== Caenorhabditis elegans Peroxisomal Membrane Protein related (pmp-2) ==

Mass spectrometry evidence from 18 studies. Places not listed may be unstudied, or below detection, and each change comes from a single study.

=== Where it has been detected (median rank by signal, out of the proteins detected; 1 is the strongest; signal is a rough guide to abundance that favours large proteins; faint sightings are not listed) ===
• intestine [no. 770 of 2100 (1 study)]
• whole animal [no. 2100 of 5500 (2 studies, 2000 to 2100)]
• dauer larva [no. 1600 of 3100 (1 study)]
• larva [no. 1800 of 3300 (1 study)]
• whole organism [no. 2100 of 4000 (4 studies, 1400 to 2600)]
• young adult [no. 2500 of 5200 (2 studies)]
• whole body [no. 2800 of 5100 (4 studies, 2500 to 3200)]

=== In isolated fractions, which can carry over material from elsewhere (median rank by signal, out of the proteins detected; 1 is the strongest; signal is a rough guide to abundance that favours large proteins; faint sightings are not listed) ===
• whole animal, insoluble fraction [no. 1100 of 3900 (1 study)]

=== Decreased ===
• UV-B (60 mJ/cm2, 6 h) vs mock treatment — whole L1 larvae of Caenorhabditis elegans (wild type N2) — 2.4-fold (n=5)
• added Sip1 vs no added chaperone — soluble fraction of lysate from non-synchronized hsp-17 deletion Caenorhabditis elegans heated at 37 °C — 4.1-fold (n=4)
• day 5 vs day 1 of adulthood, wild type — whole adult C. elegans worms — 2.7-fold (n=4)
• adult day 12 vs adult day 2, both control RNAi — whole adult Caenorhabditis elegans worms fed E. coli HT115 — 1.7-fold (n=5)
• 200 µg/mL silica nanoparticles vs water mock control — whole 4-day-old adult Caenorhabditis elegans EG1285 unc-47p::GFP GABAergic reporter worms — 2.1-fold (n=6)

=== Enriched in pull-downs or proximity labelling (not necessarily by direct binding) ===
• TurboID::PRG-1 pull-down vs TurboID::PIE-1 3'UTR control — TurboID proximity-labelling pull-downs from adult Caenorhabditis elegans — 2.6-fold (n=3)

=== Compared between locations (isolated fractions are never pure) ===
• gonad vs intestine, single-worm tissue — Caenorhabditis elegans — quantified only in intestine, 1 worm (n=6)
• gonad vs intestine, tissue pooled from five worms — Caenorhabditis elegans — quantified only in intestine, 5 worms (n=4)